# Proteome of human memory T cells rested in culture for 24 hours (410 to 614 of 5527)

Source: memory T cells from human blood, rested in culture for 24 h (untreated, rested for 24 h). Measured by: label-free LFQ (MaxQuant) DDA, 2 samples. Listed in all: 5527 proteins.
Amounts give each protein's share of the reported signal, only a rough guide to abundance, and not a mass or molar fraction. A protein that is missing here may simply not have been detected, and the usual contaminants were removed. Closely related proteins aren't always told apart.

RPLP1 (Large ribosomal subunit protein P1): 0.047%; HCFC1 (Host cell factor 1): 0.047%; ACIN1 (Apoptotic chromatin condensation inducer in the nucleus): 0.046%; RPS14 (Small ribosomal subunit protein uS11): 0.046%; ACAA2 (3-ketoacyl-CoA thiolase, mitochondrial): 0.046%; EML4 (Echinoderm microtubule-associated protein-like 4): 0.046%; SNRPD1 (Small nuclear ribonucleoprotein Sm D1): 0.046%; DARS1 (Aspartate--tRNA ligase, cytoplasmic): 0.046%; ALDOC (Fructose-bisphosphate aldolase C): 0.046%; DLST (Dihydrolipoyllysine-residue succinyltransferase component of 2-oxoglutarate dehydrogenase complex, mitochondrial): 0.046%; RPL13 (Large ribosomal subunit protein eL13): 0.046%; IMMT (MICOS complex subunit MIC60): 0.046%; UBE2I (SUMO-conjugating enzyme UBC9): 0.046%; ELAVL1 (ELAV-like protein 1): 0.046%; PSMB2 (Proteasome subunit beta type-2): 0.046%; YDJC (Carbohydrate deacetylase): 0.046%; RPA2 (Replication protein A 32 kDa subunit): 0.046%; SH3BP1 (SH3 domain-binding protein 1): 0.046%; TUBA4A (Tubulin alpha-4A chain): 0.046%.
ECH1 (Delta(3,5)-Delta(2,4)-dienoyl-CoA isomerase, mitochondrial): 0.045%; AHCY (Adenosylhomocysteinase): 0.045%; HSPA4 (Heat shock 70 kDa protein 4): 0.045%; PTGES3 (Prostaglandin E synthase 3): 0.045%; SFXN1 (Sideroflexin-1): 0.045%; USP7 (Ubiquitin carboxyl-terminal hydrolase 7): 0.044%; PAK2 (Serine/threonine-protein kinase PAK 2): 0.044%; OSTF1 (Osteoclast-stimulating factor 1): 0.044%; UQCRC1 (Cytochrome b-c1 complex subunit 1, mitochondrial): 0.044%; FYB1 (FYN-binding protein 1): 0.044%; ACAT1 (Acetyl-CoA acetyltransferase, mitochondrial): 0.044%; RPL32 (Large ribosomal subunit protein eL32): 0.044%; EIF3B (Eukaryotic translation initiation factor 3 subunit B): 0.044%; VDAC1 (Non-selective voltage-gated ion channel VDAC1): 0.043%; YWHAG (14-3-3 protein gamma): 0.043%; COPG1 (Coatomer subunit gamma-1): 0.043%; SMC3 (Structural maintenance of chromosomes protein 3): 0.043%; SUPT16H (FACT complex subunit SPT16): 0.043%; RBBP4 (Histone-binding protein RBBP4): 0.043%.
RANBP1 (Ran-specific GTPase-activating protein): 0.043%; TRAF3IP3 (TRAF3-interacting JNK-activating modulator): 0.043%; CAST (Calpastatin): 0.043%; ANP32B (Acidic leucine-rich nuclear phosphoprotein 32 family member B): 0.042%; ALYREF (THO complex subunit 4): 0.042%; UGP2 (UTP--glucose-1-phosphate uridylyltransferase): 0.042%; RPL27A (Large ribosomal subunit protein uL15): 0.042%; RPL23 (Large ribosomal subunit protein uL14): 0.042%; CBX3 (Chromobox protein homolog 3): 0.042%; EIF3L (Eukaryotic translation initiation factor 3 subunit L): 0.042%; HADH (Hydroxyacyl-coenzyme A dehydrogenase, mitochondrial): 0.042%; DKC1 (H/ACA ribonucleoprotein complex subunit DKC1): 0.041%; C3 (Complement C3): 0.041%; MAPRE1 (Microtubule-associated protein RP/EB family member 1): 0.041%; PSMD11 (26S proteasome non-ATPase regulatory subunit 11): 0.041%; PSMD1 (26S proteasome non-ATPase regulatory subunit 1): 0.041%; NAP1L4 (Nucleosome assembly protein 1-like 4): 0.041%; RPS16 (Small ribosomal subunit protein uS9): 0.041%; RPL22 (Large ribosomal subunit protein eL22): 0.04%.
GIMAP1 (GTPase IMAP family member 1): 0.04%; VDAC2 (Non-selective voltage-gated ion channel VDAC2): 0.04%; PYGB (Glycogen phosphorylase, brain form): 0.04%; SF3A1 (Splicing factor 3A subunit 1): 0.04%; RPS19 (Small ribosomal subunit protein eS19): 0.04%; TPM4 (Tropomyosin alpha-4 chain): 0.04%; TAF15 (TATA-binding protein-associated factor 2N): 0.04%; PIP4K2A (Phosphatidylinositol 5-phosphate 4-kinase type-2 alpha): 0.039%; RPL18A (Large ribosomal subunit protein eL20): 0.039%; EIF2S3/EIF2S3B (Eukaryotic translation initiation factor 2 subunit 3): 0.039%; GCN1 (Stalled ribosome sensor GCN1): 0.039%; DDX3X (ATP-dependent RNA helicase DDX3X): 0.039%; API5 (Apoptosis inhibitor 5): 0.039%; KCNAB2 (Voltage-gated potassium channel subunit beta-2): 0.039%; EIF3M (Eukaryotic translation initiation factor 3 subunit M): 0.039%; NFKB1 (Nuclear factor NF-kappa-B p105 subunit): 0.039%; PRKCA (Protein kinase C alpha type): 0.039%; RUVBL2 (RuvB-like 2): 0.038%; ADAR (Double-stranded RNA-specific adenosine deaminase): 0.038%.
GLO1 (Lactoylglutathione lyase): 0.038%; PSMB3 (Proteasome subunit beta type-3): 0.038%; G6PD (Glucose-6-phosphate 1-dehydrogenase): 0.038%; SART3 (Spliceosome associated factor 3, U4/U6 recycling protein): 0.038%; RUVBL1 (RuvB-like 1): 0.038%; DDX6 (Probable ATP-dependent RNA helicase DDX6): 0.038%; ESD (S-formylglutathione hydrolase): 0.038%; HBA1 (Hemoglobin subunit alpha): 0.038%; DCTN1 (Dynactin subunit 1): 0.038%; GNB2 (Guanine nucleotide-binding protein G(I)/G(S)/G(T) subunit beta-2): 0.038%; ARHGAP25 (Rho GTPase-activating protein 25): 0.038%; LCK (Tyrosine-protein kinase Lck): 0.038%; TNPO1 (Transportin-1): 0.038%; CYFIP2 (Cytoplasmic FMR1-interacting protein 2): 0.037%; DDX5 (Probable ATP-dependent RNA helicase DDX5): 0.037%; CPNE1 (Copine-1): 0.037%; TMOD3 (Tropomodulin-3): 0.037%; KARS1 (Lysine--tRNA ligase): 0.037%; GSTO1 (Glutathione S-transferase omega-1): 0.037%.
ATP5F1C (ATP synthase F(1) complex subunit gamma, mitochondrial): 0.037%; SYNE2 (Nesprin-2): 0.037%; RAB11B (Ras-related protein Rab-11B): 0.036%; PAFAH1B1 (Platelet-activating factor acetylhydrolase IB subunit beta): 0.036%; COPB2 (Coatomer subunit beta'): 0.036%; EPB41 (Protein 4.1): 0.036%; RBM14 (RNA-binding protein 14): 0.036%; PTMA (Prothymosin alpha): 0.036%; AP2B1 (AP-2 complex subunit beta): 0.036%; TF (Serotransferrin): 0.036%; INPP5D (Phosphatidylinositol 3,4,5-trisphosphate 5-phosphatase 1): 0.036%; SNRPD3 (Small nuclear ribonucleoprotein Sm D3): 0.036%; SUCLG2 (Succinate--CoA ligase [GDP-forming] subunit beta, mitochondrial): 0.036%; NDUFS1 (NADH-ubiquinone oxidoreductase 75 kDa subunit, mitochondrial): 0.036%; HNRNPDL (Heterogeneous nuclear ribonucleoprotein D-like): 0.036%; LRPPRC (Leucine-rich PPR motif-containing protein, mitochondrial): 0.036%; SYNCRIP (Heterogeneous nuclear ribonucleoprotein Q): 0.036%; RBMX (RNA-binding motif protein, X chromosome): 0.036%; EIF3I (Eukaryotic translation initiation factor 3 subunit I): 0.036%.
PSIP1 (PC4 and SFRS1-interacting protein): 0.036%; U2AF2 (Splicing factor U2AF 65 kDa subunit): 0.036%; UBTF (Nucleolar transcription factor 1): 0.036%; SF3A3 (Splicing factor 3A subunit 3): 0.036%; NNT (NAD(P) transhydrogenase, mitochondrial): 0.036%; AKR1A1 (Aldo-keto reductase family 1 member A1): 0.036%; NIPSNAP1 (Protein NipSnap homolog 1): 0.035%; DNPEP (Aspartyl aminopeptidase): 0.035%; CRYZ (Quinone oxidoreductase): 0.035%; UBE2V1 (Ubiquitin-conjugating enzyme E2 variant 1): 0.035%; PSMA3 (Proteasome subunit alpha type-3): 0.035%; ELMO1 (Engulfment and cell motility protein 1): 0.035%; PDHB (Pyruvate dehydrogenase E1 component subunit beta, mitochondrial): 0.035%; PSMD13 (26S proteasome non-ATPase regulatory subunit 13): 0.035%; YARS1 (Tyrosine--tRNA ligase, cytoplasmic): 0.035%; ZYX (Zyxin): 0.035%; DPP7 (Dipeptidyl peptidase 2): 0.035%; ETFB (Electron transfer flavoprotein subunit beta): 0.034%; RTRAF (RNA transcription, translation and transport factor protein): 0.034%.
HNRNPH3 (Heterogeneous nuclear ribonucleoprotein H3): 0.034%; NPEPPS (Puromycin-sensitive aminopeptidase): 0.034%; BIN2 (Bridging integrator 2): 0.034%; COX4I1 (Cytochrome c oxidase subunit 4 isoform 1, mitochondrial): 0.034%; THRAP3 (Thyroid hormone receptor-associated protein 3): 0.034%; GRHPR (Glyoxylate reductase/hydroxypyruvate reductase): 0.034%; SRSF7 (Serine/arginine-rich splicing factor 7): 0.034%; BANF1 (Barrier-to-autointegration factor): 0.034%; USP14 (Ubiquitin carboxyl-terminal hydrolase 14): 0.034%; PPP2CB (Serine/threonine-protein phosphatase 2A catalytic subunit beta isoform): 0.034%; BIN1 (Myc box-dependent-interacting protein 1): 0.033%; PDHA1 (Pyruvate dehydrogenase E1 component subunit alpha, somatic form, mitochondrial): 0.033%; CELF2 (CUGBP Elav-like family member 2): 0.033%; GIMAP5 (GTPase IMAP family member 5): 0.033%; EIF3F (Eukaryotic translation initiation factor 3 subunit F): 0.033%; ABHD10 (Palmitoyl-protein thioesterase ABHD10, mitochondrial): 0.033%; VPS35 (Vacuolar protein sorting-associated protein 35): 0.033%; RPL13A (Large ribosomal subunit protein uL13): 0.033%; ERH (Enhancer of rudimentary homolog): 0.033%.
HBB (Hemoglobin subunit beta): 0.033%; COX6B1 (Cytochrome c oxidase subunit 6B1): 0.032%; ANKRD44 (Serine/threonine-protein phosphatase 6 regulatory ankyrin repeat subunit B): 0.032%; RPS15A (Small ribosomal subunit protein uS8): 0.032%; RPS15 (Small ribosomal subunit protein uS19): 0.032%; ANP32E (Acidic leucine-rich nuclear phosphoprotein 32 family member E): 0.032%; GATD3 (Glutamine amidotransferase class 1 domain containing 3): 0.032%; ZC3HAV1 (Zinc finger CCCH-type containing, antiviral 1): 0.032%; PSMC4 (26S proteasome regulatory subunit 6B): 0.032%; DEF6 (Differentially expressed in FDCP 6 homolog): 0.032%; TSTD1 (Thiosulfate:glutathione sulfurtransferase): 0.032%; HSPA6 (Heat shock 70 kDa protein 6): 0.032%; VASP (Vasodilator-stimulated phosphoprotein): 0.032%; RPS25 (Small ribosomal subunit protein eS25): 0.032%; GLRX (Glutaredoxin-1): 0.031%; ATP5PB (ATP synthase peripheral stalk subunit b, mitochondrial): 0.031%; SRSF2 (Serine/arginine-rich splicing factor 2): 0.031%; ACADVL (Very long-chain specific acyl-CoA dehydrogenase, mitochondrial): 0.031%; TARDBP (TAR DNA-binding protein 43): 0.031%.
SMARCC2 (SWI/SNF related BAF chromatin remodeling complex subunit C2): 0.031%; ERO1A (ERO1-like protein alpha): 0.031%; SUCLG1 (Succinate--CoA ligase [ADP/GDP-forming] subunit alpha, mitochondrial): 0.031%; RHOG (Rho-related GTP-binding protein RhoG): 0.031%; LBR (Delta(14)-sterol reductase LBR): 0.031%; PDIA6 (Protein disulfide-isomerase A6): 0.031%; FLNB (Filamin-B): 0.031%; EIF3E (Eukaryotic translation initiation factor 3 subunit E): 0.031%; EIF4A2 (Eukaryotic initiation factor 4A-II): 0.031%; VARS1 (Valine--tRNA ligase): 0.031%; SAE1 (SUMO-activating enzyme subunit 1): 0.031%; HSPE1 (10 kDa heat shock protein, mitochondrial): 0.031%; LRRFIP1 (Leucine-rich repeat flightless-interacting protein 1): 0.031%; RPL21 (Large ribosomal subunit protein eL21): 0.031%; DDX46 (Probable ATP-dependent RNA helicase DDX46): 0.031%; MYO18A (Unconventional myosin-XVIIIa): 0.031%; SRP14 (Signal recognition particle 14 kDa protein): 0.031%; PSMC6 (26S proteasome regulatory subunit 10B): 0.031%; PML (Protein PML): 0.03%.
ATP1A1 (Sodium/potassium-transporting ATPase subunit alpha-1): 0.03%; RPS6 (Small ribosomal subunit protein eS6): 0.03%; FKBP5 (Peptidyl-prolyl cis-trans isomerase FKBP5): 0.03%; APOA1 (Apolipoprotein A-I): 0.03%; THUMPD1 (THUMP domain-containing protein 1): 0.03%; COX5B (Cytochrome c oxidase subunit 5B, mitochondrial): 0.03%; U2AF1 (Splicing factor U2AF 35 kDa subunit): 0.03%; PSMC5 (26S proteasome regulatory subunit 8): 0.03%; CDV3 (Protein CDV3 homolog): 0.03%; HARS1 (Histidine--tRNA ligase, cytoplasmic): 0.03%; ST13/ST13P4 (Hsc70-interacting protein): 0.03%; LSM2 (U6 snRNA-associated Sm-like protein LSm2): 0.03%; SRRT (Serrate RNA effector molecule homolog): 0.03%; RPL19 (Large ribosomal subunit protein eL19): 0.03%; RPS20 (Small ribosomal subunit protein uS10): 0.03%.